Title: Lamc2 – Laminin subunit gamma-2, Mus musculus

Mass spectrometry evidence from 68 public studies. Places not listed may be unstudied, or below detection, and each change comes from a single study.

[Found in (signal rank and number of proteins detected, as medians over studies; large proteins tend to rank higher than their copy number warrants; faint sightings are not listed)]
• lung tumor	no. 530 of 5500 (1 study)
• saliva	no. 800 of 2200 (1 study)
• paw skin	no. 1400 of 6900 (2 studies, 1400 to 1500)
• cornea	no. 520 of 880 (1 study)
• lung	no. 1400 of 6000 (16 studies, middle half 420 to 2800)
• cornea (Mus musculus with Homo sapiens)	no. 520 of 830 (1 study)
• back skin dermis	no. 960 of 1900 (1 study)
• colon epithelial cells	no. 2000 of 6800 (3 studies, 1500 to 3400)
• colon	no. 2500 of 8800 (1 study)
• EpH4 cells	no. 1200 of 1800 (1 study)
• mammary tumor cells	no. 1500 of 2700 (1 study)
• lung adenocarcinoma cells	no. 2500 of 5500 (1 study)
• pluripotent stem cells	no. 2900 of 7000 (1 study)
• skin	no. 2600 of 5400 (2 studies, 320 to 4900)
• oocytes	no. 2500 of 4700 (2 studies, 2500 to 2600)
• full-grown oocytes	no. 2500 of 4200 (1 study)
• colon epithelium (Mus musculus with Citrobacter rodentium)	no. 3000 of 6300 (1 study)
• posterior presomitic mesoderm	no. 3500 of 7400 (1 study)
• MII oocytes	no. 3200 of 5200 (2 studies, 2800 to 3500)
• mIMCD3 cells	no. 3200 of 5400 (1 study)
• MH22a cells	no. 3600 of 6300 (1 study)
• mini-oocytes	no. 3600 of 6000 (1 study)
• cortical GFP-negative cells	no. 3100 of 4700 (1 study)
• thymus	no. 4500 of 7900 (2 studies, 4400 to 4500)
• LM3 cells	no. 3800 of 5800 (1 study)
• intestinal epithelial cells	no. 4300 of 7300 (1 study)
• anterior presomitic mesoderm	no. 4500 of 7500 (1 study)
• embryonic stem cells	no. 4400 of 7000 (2 studies, 3400 to 5400)
• stomach	no. 4800 of 7700 (2 studies, 4100 to 5500)
• kidney	no. 4500 of 6800 (1 study)
• somites	no. 5300 of 7800 (1 study)
• pancreatic islets	no. 5600 of 8500 (2 studies, 5400 to 5800)

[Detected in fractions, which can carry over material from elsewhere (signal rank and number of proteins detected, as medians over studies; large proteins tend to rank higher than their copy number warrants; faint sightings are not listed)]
• keratinocytes, culture medium	no. 3 of 330 (1 study)
• prostate organoids, culture medium	no. 11 of 310 (1 study)
• TKE2 cells, extracellular vesicles	no. 100 of 1200 (1 study)
• 8661 pancreatic cancer cells, culture medium	no. 170 of 2600 (1 study)
• lung, insoluble fraction	no. 150 of 2000 (1 study)
• lung, integral membranes	no. 200 of 2200 (1 study)
• pancreatic cancer cells, culture medium	no. 340 of 2800 (1 study)
• lung, nuclear extract	no. 760 of 7400 (1 study)
• lung, extracellular vesicles	no. 720 of 2600 (1 study)

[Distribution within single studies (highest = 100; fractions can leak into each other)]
• lung 100, stomach 7
• paw skin 100
• posterior presomitic mesoderm 100, anterior presomitic mesoderm 44, somites 20
• fractions of 4T1 cells: motile vesicles 100, 2800 g pellet 42, small extracellular vesicles 38, large extracellular vesicles 36, down to blebbisomes 25

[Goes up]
• amniotic fluid of mouse fetuses | day 17 vs day 11 | quantified only in day 17 (n=3)
• EpCAM+ colonic epithelial cells sorted from distal colon of C57BL/6 mice | wild-type C. rodentium-attached cells (6 dpi) vs uninfected | 3.6-fold (n=3)
• EpCAM+ colonic epithelial cells sorted from distal colon of C57BL/6 mice | CRM12 C. rodentium-attached cells (6 dpi) vs uninfected | 4-fold (n=3)
• EpCAM+ colonic epithelial cells sorted from distal colon of C57BL/6 mice | C. rodentium-attached vs non-attached cells, wild-type infection at 6 dpi | 2.2-fold (n=3)
• EpCAM+ colonic epithelial cells sorted from distal colon of C57BL/6 mice | C. rodentium-attached vs non-attached cells, CRM12 infection at 6 dpi | 2.1-fold (n=3)
• cultured mouse cells with mutant ZNG1 vs cultured mouse cells with wild-type ZNG1 | ZNG1 mutant vs wild type, both with Beng50 | 1.9-fold (n=4)
• mouse CCE embryonic stem cells | Lsd1 knockout vs wild type | 1.7-fold (n=4)
• mouse Hepa1-6 hepatoma cells | 6-AN/Cys@ZIF-8 (24 h) vs untreated | 3-fold (n=4)
• intestinal epithelial cells isolated from the colon of mice | wild-type Citrobacter rodentium infection vs uninfected | 1.4-fold (n=2)
• lung tissue of mice | bleomycin-induced fibrosis at day 28 vs healthy day 0 | 1.5-fold (n=4)
• oocytes isolated from mouse ovaries | postnatal day 21 vs day 15 | 1.7-fold (n=6)
• proximal colon of mice | treated vs untreated | 1.6-fold (n=8)
• back skin of mice | old vs young | 1.9-fold (n=4)

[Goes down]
• secreted proteins in concentrated culture supernatant of mouse 9091 pancreatic cancer cells | trametinib plus nintedanib (3 days) vs untreated | 12-fold (n=3)
• secreted proteins in concentrated culture supernatant of mouse 9091 pancreatic cancer cells | trametinib plus nintedanib (7 days) vs untreated | 16-fold (n=3)
• decellularized extracellular matrix of colon from mice | DSS colitis day 80 vs healthy | 3.1-fold (n=5)
• mouse CCE embryonic stem cells | wild-type LSD1 rescue vs Lsd1 knockout | 1.7-fold (n=4)
• mouse CCE embryonic stem cells | catalytic-mutant LSD1 (A540E/K662A) rescue vs Lsd1 knockout | 1.7-fold (n=4)
• mouse kidney medullary (KM) cells | ethanol vs untreated, in wild-type cells | quantified only in WT untreated (n=3)
• mouse oocytes and preimplantation embryos | late 1-cell embryo vs MII oocyte | 2.5-fold (n=3)
• mouse oocytes and preimplantation embryos | late 2-cell embryo vs late 1-cell embryo | 8.1-fold (n=3)
• mouse MH22a hepatoma cells | tirapazamine-resistant subline (kept in 5 µM tirapazamine) vs parental line | 2.4-fold (n=3)
• oocyte-like cells (mini-oocytes) induced in culture from mouse embryonic stem cells vs fully grown oocytes collected from ovaries of mice | 4F mini-oocytes (day 21) vs in vivo fully grown oocytes | 1.9-fold (n=3)
• oocyte-like cells (mini-oocytes) induced in culture from mouse embryonic stem cells vs fully grown oocytes collected from ovaries of mice | 8F mini-oocytes (day 21) vs in vivo fully grown oocytes | 2.5-fold (n=3)
• conditioned medium of cultured pancreatic cancer cells derived from KPCP mouse tumors | BB94 vs DMSO | 2-fold (n=3)

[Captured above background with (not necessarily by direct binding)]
• lung tissue of mice | ECM enrichment vs non-enriched lysate | 2.2-fold (n=6, technical repeats)

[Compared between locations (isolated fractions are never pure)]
• extracellular vesicles from mouse 4T1 breast cancer cells | MoVes vs small EVs | 2.9-fold higher (n=3)
• extracellular vesicles from mouse 4T1 breast cancer cells | MoVes vs large EVs | 2.4-fold higher (n=3)
• Mus musculus | GFP-positive interneurons vs GFP-negative cells, both sham | 1.6-fold higher (n=6)
• Mus musculus nuclear extract | lung vs liver, ZT7 | 4.1-fold higher (n=3)
• Mus musculus nuclear extract | lung vs liver, ZT10 | 9.1-fold higher (n=3)
• Mus musculus | somites vs anterior PSM at timepoint 2 | 2.2-fold lower (n=4)